## Oryza sativa Os08g0464000 protein (Os08g0464000)

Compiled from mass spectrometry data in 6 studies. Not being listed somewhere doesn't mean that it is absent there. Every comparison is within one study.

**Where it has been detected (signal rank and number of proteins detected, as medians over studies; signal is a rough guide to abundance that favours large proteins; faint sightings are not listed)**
seed  #1300 of 6000 (1 study)
seedling  #1200 of 4200 (1 study)
leaf  #1800 of 7700 (4 studies, 830 to 2300)
shoot  #1700 of 4300 (1 study)
shoot (Oryza sativa with Rhizoctonia solani)  #1700 of 4300 (1 study)